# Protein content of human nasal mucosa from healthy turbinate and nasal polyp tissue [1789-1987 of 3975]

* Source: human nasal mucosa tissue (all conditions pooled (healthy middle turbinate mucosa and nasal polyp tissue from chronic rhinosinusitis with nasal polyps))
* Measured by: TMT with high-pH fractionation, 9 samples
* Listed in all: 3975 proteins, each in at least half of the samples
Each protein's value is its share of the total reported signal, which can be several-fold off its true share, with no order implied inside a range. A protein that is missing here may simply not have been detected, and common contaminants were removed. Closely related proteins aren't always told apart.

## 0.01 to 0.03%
* AASS (Alpha-aminoadipic semialdehyde synthase, mitochondrial)
* ABCC4 (ATP-binding cassette sub-family C member 4)
* ABCE1 (ATP-binding cassette sub-family E member 1)
* ACAP2 (Arf-GAP with coiled-coil, ANK repeat and PH domain-containing protein 2)
* ACSF3 (Malonate--CoA ligase ACSF3, mitochondrial)
* ADK (Adenosine kinase)
* AHSA1 (Activator of 90 kDa heat shock protein ATPase homolog 1)
* ALG11 (GDP-Man:Man(3)GlcNAc(2)-PP-Dol alpha-1,2-mannosyltransferase)
* APEX1 (DNA repair nuclease/redox regulator APEX1)
* APOC3 (Apolipoprotein C-III)
* APRT (Adenine phosphoribosyltransferase)
* ARF3 (ADP-ribosylation factor 3)
* ARHGAP4 (Rho GTPase-activating protein 4)
* ARHGAP9 (Rho GTPase-activating protein 9)
* ARL8B (ADP-ribosylation factor-like protein 8B)
* ARMC1 (Armadillo repeat-containing protein 1)
* ARMC10 (Armadillo repeat-containing protein 10)
* ASMTL (Probable bifunctional dTTP/UTP pyrophosphatase/methyltransferase protein)
* ATXN10 (Ataxin-10)
* BAG6 (Large proline-rich protein BAG6)
* BCLAF1 (Bcl-2-associated transcription factor 1)
* BPIFB3 (BPI fold-containing family B member 3)
* CA5B (Carbonic anhydrase 5B, mitochondrial)
* CACNA2D1 (Voltage-dependent calcium channel subunit alpha-2/delta-1)
* CCDC22 (Coiled-coil domain-containing protein 22)
* CHAMP1 (Chromosome alignment-maintaining phosphoprotein 1)
* CKB (Creatine kinase B-type)
* CLASP2 (CLIP-associating protein 2)
* COPE (Coatomer subunit epsilon)
* COPS5 (COP9 signalosome complex subunit 5)
* COPZ1 (Coatomer subunit zeta-1)
* COTL1 (Coactosin-like protein)
* CPQ (Carboxypeptidase Q)
* CPSF6 (Cleavage and polyadenylation specificity factor subunit 6)
* CRNKL1 (Crooked neck-like protein 1)
* CROCC2 (Ciliary rootlet coiled-coil protein 2)
* CSNK2A2 (Casein kinase II subunit alpha')
* CTPS2 (CTP synthase 2)
* DAG1 (Dystroglycan 1)
* DBN1 (Drebrin)
* DDRGK1 (DDRGK domain-containing protein 1)
* DDX21 (Nucleolar RNA helicase 2)
* DDX60 (Probable ATP-dependent RNA helicase DDX60)
* DIDO1 (Death-inducer obliterator 1)
* DIS3L2 (DIS3-like exonuclease 2)
* DMAC2L (ATP synthase subunit s, mitochondrial)
* DNAJA4 (DnaJ homolog subfamily A member 4)
* DNAJC1 (DnaJ homolog subfamily C member 1)
* DOP1B (Protein DOP1B)
* DYNC1LI2 (Cytoplasmic dynein 1 light intermediate chain 2)
* EIF5 (Eukaryotic translation initiation factor 5)
* EPB41 (Protein 4.1)
* ERGIC3 (Endoplasmic reticulum-Golgi intermediate compartment protein 3)
* EXOC5 (Exocyst complex component 5)
* F9 (Coagulation factor IX)
* FABP4 (Fatty acid-binding protein, adipocyte)
* FAM136A (Protein FAM136A)
* FBLIM1 (Filamin-binding LIM protein 1)
* FDX1 (Adrenodoxin, mitochondrial)
* FOLR2 (Folate receptor beta)
* FUT8 (Alpha-(1,6)-fucosyltransferase)
* G3BP2 (Ras GTPase-activating protein-binding protein 2)
* GALE (UDP-glucose 4-epimerase)
* GALM (Galactose mutarotase)
* GALNT4 (Polypeptide N-acetylgalactosaminyltransferase 4)
* GBE1 (1,4-alpha-glucan-branching enzyme)
* GCA (Grancalcin)
* GCC1 (GRIP and coiled-coil domain-containing protein 1)
* GFAP (Glial fibrillary acidic protein)
* GLRX (Glutaredoxin-1)
* GNAI3 (Guanine nucleotide-binding protein G(i) subunit alpha-3)
* GNAQ (Guanine nucleotide-binding protein G(q) subunit alpha)
* GOLM1 (Golgi membrane protein 1)
* GORASP2 (Golgi reassembly-stacking protein 2)
* GPT (Alanine aminotransferase 1)
* GSTM1 (Glutathione S-transferase Mu 1)
* GSTM2 (Glutathione S-transferase Mu 2)
* GSTM3 (Glutathione S-transferase Mu 3)
* GSTZ1 (Maleylacetoacetate isomerase)
* GUK1 (Guanylate kinase)
* HACD2 (Very-long-chain (3R)-3-hydroxyacyl-CoA dehydratase 2)
* HBS1L (HBS1-like protein)
* HDAC1 (Histone deacetylase 1)
* HDDC3 (Guanosine-3',5'-bis(diphosphate) 3'-pyrophosphohydrolase MESH1)
* HEBP1 (Heme-binding protein 1)
* HGS (Hepatocyte growth factor-regulated tyrosine kinase substrate)
* HNMT (Histamine N-methyltransferase)
* HNRNPH3 (Heterogeneous nuclear ribonucleoprotein H3)
* HSPA13 (Heat shock 70 kDa protein 13)
* HSPA2 (Heat shock-related 70 kDa protein 2)
* HTATSF1 (17S U2 SnRNP complex component HTATSF1)
* IDE (Insulin-degrading enzyme)
* IFIT3 (Interferon-induced protein with tetratricopeptide repeats 3)
* IST1 (IST1 homolog)
* ITGA2B (Integrin alpha-IIb)
* ITGA8 (Integrin alpha-8)
* ITGAL (Integrin alpha-L)
* KCTD14 (BTB/POZ domain-containing protein KCTD14)
* KPNA3 (Importin subunit alpha-4)
* LAMC2 (Laminin subunit gamma-2)
* LAMP1 (Lysosome-associated membrane glycoprotein 1)
* LANCL1 (Glutathione S-transferase LANCL1)
* LEMD2 (LEM domain-containing protein 2)
* LHPP (Phospholysine phosphohistidine inorganic pyrophosphate phosphatase)
* LNPK (Endoplasmic reticulum junction formation protein lunapark)
* MAP2K1 (Dual specificity mitogen-activated protein kinase kinase 1)
* MDC1 (Mediator of DNA damage checkpoint protein 1)
* MGMT (Methylated-DNA--protein-cysteine methyltransferase)
* MGST3 (Glutathione S-transferase 3, mitochondrial)
* MPI (Mannose-6-phosphate isomerase)
* MRPL38 (Large ribosomal subunit protein mL38)
* MT-CO2 (Cytochrome c oxidase subunit 2)
* MTCH1 (Mitochondrial carrier homolog 1)
* MYDGF (Myeloid-derived growth factor)
* NAPRT (Nicotinate phosphoribosyltransferase)
* NAXE (NAD(P)H-hydrate epimerase)
* NBN (Nibrin)
* NCEH1 (Neutral cholesterol ester hydrolase 1)
* NCF4 (Neutrophil cytosol factor 4)
* NDRG2 (Protein NDRG2)
* NDUFA2 (NADH dehydrogenase [ubiquinone] 1 alpha subcomplex subunit 2)
* NDUFA4 (Cytochrome c oxidase subunit NDUFA4)
* NDUFB11 (NADH dehydrogenase [ubiquinone] 1 beta subcomplex subunit 11, mitochondrial)
* NDUFB3 (NADH dehydrogenase [ubiquinone] 1 beta subcomplex subunit 3)
* NDUFB6 (NADH dehydrogenase [ubiquinone] 1 beta subcomplex subunit 6)
* NFIX (Nuclear factor 1 X-type)
* NLN (Neurolysin, mitochondrial)
* NOC2L (Nucleolar complex protein 2 homolog)
* NRAS (GTPase NRas)
* NSUN2 (RNA cytosine C(5)-methyltransferase NSUN2)
* OTUB1 (Ubiquitin thioesterase OTUB1)
* PALM2AKAP2 (PALM2-AKAP2 fusion protein)
* PALMD (Palmdelphin)
* PDCD10 (Programmed cell death protein 10)
* PDGFRA (Platelet-derived growth factor receptor alpha)
* PDPR (Pyruvate dehydrogenase phosphatase regulatory subunit, mitochondrial)
* PDXK (Pyridoxal kinase)
* PEF1 (Peflin)
* PEX11B (Peroxisomal membrane protein 11B)
* PFDN5 (Prefoldin subunit 5)
* POLR2E (DNA-directed RNA polymerases I, II, and III subunit RPABC1)
* PPIF (Peptidyl-prolyl cis-trans isomerase F, mitochondrial)
* PPP4R3A (Serine/threonine-protein phosphatase 4 regulatory subunit 3A)
* PRCP (Lysosomal Pro-X carboxypeptidase)
* PSMD14 (26S proteasome non-ATPase regulatory subunit 14)
* PTGES3 (Prostaglandin E synthase 3)
* PTGR2 (Prostaglandin reductase 2)
* PTPA (Serine/threonine-protein phosphatase 2A activator)
* PTPRG (Receptor-type tyrosine-protein phosphatase gamma)
* RAB22A (Ras-related protein Rab-22A)
* RALB (Ras-related protein Ral-B)
* RBM10 (RNA-binding protein 10)
* RBM14 (RNA-binding protein 14)
* RBM22 (Pre-mRNA-splicing factor RBM22)
* RBM3 (RNA-binding protein 3)
* RCC1 (Regulator of chromosome condensation)
* RPL36 (Large ribosomal subunit protein eL36)
* RPS17 (Small ribosomal subunit protein eS17)
* RPS23 (Small ribosomal subunit protein uS12)
* RUVBL2 (RuvB-like 2)
* SAR1B (Small COPII coat GTPase SAR1B)
* SBF1 (Myotubularin-related protein 5)
* SEC13 (Protein SEC13 homolog)
* SEC61B (Protein transport protein Sec61 subunit beta)
* SERPINA5 (Plasma serine protease inhibitor)
* SH3KBP1 (SH3 domain-containing kinase-binding protein 1)
* SLC1A5 (Neutral amino acid transporter B(0))
* SLC25A10 (Mitochondrial dicarboxylate carrier)
* SLC30A9 (Proton-coupled zinc antiporter SLC30A9, mitochondrial)
* SMS (Spermine synthase)
* SNCA (Alpha-synuclein)
* SNRNP70 (U1 small nuclear ribonucleoprotein 70 kDa)
* SNTB1 (Beta-1-syntrophin)
* SNX18 (Sorting nexin-18)
* SPTLC1 (Serine palmitoyltransferase 1)
* SSR3 (Translocon-associated protein subunit gamma)
* SSRP1 (FACT complex subunit SSRP1)
* STAM (Signal transducing adapter molecule 1)
* SUMO3 (Small ubiquitin-related modifier 3)
* SUSD2 (Sushi domain-containing protein 2)
* SYMPK (Symplekin)
* TMED7 (Transmembrane emp24 domain-containing protein 7)
* TMOD3 (Tropomodulin-3)
* TNFAIP2 (Tumor necrosis factor alpha-induced protein 2)
* TNN (Tenascin-N)
* TRIM21 (E3 ubiquitin-protein ligase TRIM21)
* TRIM3 (Tripartite motif-containing protein 3)
* TRIP11 (Thyroid receptor-interacting protein 11)
* TTR (Transthyretin)
* UAP1 (UDP-N-acetylhexosamine pyrophosphorylase)
* UBA3 (NEDD8-activating enzyme E1 catalytic subunit)
* UCHL5 (Ubiquitin carboxyl-terminal hydrolase isozyme L5)
* UQCRH (Cytochrome b-c1 complex subunit 6, mitochondrial)
* VASN (Vasorin)
* VBP1 (Prefoldin subunit 3)
* VPS11 (Vacuolar protein sorting-associated protein 11 homolog)
* VPS26A (Vacuolar protein sorting-associated protein 26A)
* WDR36 (WD repeat-containing protein 36)
* YKT6 (Synaptobrevin homolog YKT6)